== PA4785 (Probable acyl-CoA thiolase), Pseudomonas aeruginosa ==

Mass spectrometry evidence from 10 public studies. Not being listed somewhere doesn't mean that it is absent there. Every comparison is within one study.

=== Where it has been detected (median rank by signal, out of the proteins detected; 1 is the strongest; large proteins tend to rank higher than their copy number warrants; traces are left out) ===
- cultured cells (Pseudomonas aeruginosa with Pseudomonas phage WCHPA-P1) — #990 of 3400 (1 study)
- cultured cells — #1100 of 3100 (8 studies, middle half 800 to 1100)
- cultured cells (Pseudomonas aeruginosa with Pseudomonas phage phiKZ) — #1600 of 3000 (2 studies, 1600 to 1700)

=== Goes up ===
- Pseudomonas aeruginosa clinical isolate LESB58 grown in cation-adjusted Mueller-Hinton broth; hydrogen peroxide (2 h) vs untreated 2 h control: 1.6-fold (n=4)
- Pseudomonas aeruginosa clinical isolate LESB58 grown in cation-adjusted Mueller-Hinton broth; carbenicillin (4 h) vs untreated 4 h control: 3.7-fold (n=4)

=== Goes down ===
- Pseudomonas aeruginosa cultured in LB medium to early stationary phase; oxaborole-resistant mutant 5 vs wild type: 1.5-fold (n=4)
- Pseudomonas aeruginosa cultured in LB medium to early stationary phase; oxaborole-resistant mutant 7 vs wild type: 1.5-fold (n=4)
- Pseudomonas aeruginosa cultured in LB medium to early stationary phase; oxaborole-resistant mutant 10 vs wild type: 2.1-fold (n=4)
- Pseudomonas aeruginosa cultured in LB medium to early stationary phase; oxaborole-resistant mutant 11 vs wild type: 2.2-fold (n=4)